Dynein axonemal intermediate chain 1 (DNAI1) in Sus scrofa [A0A286ZPL5]

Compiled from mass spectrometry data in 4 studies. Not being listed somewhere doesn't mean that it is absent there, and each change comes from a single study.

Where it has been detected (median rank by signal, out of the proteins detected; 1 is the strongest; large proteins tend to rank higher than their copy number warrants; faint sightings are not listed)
cecum | no. 480 of 3500 (1 study)
sperm | no. 400 of 1700 (1 study)
sperm | no. 420 of 1500 (2 studies, 260 to 580)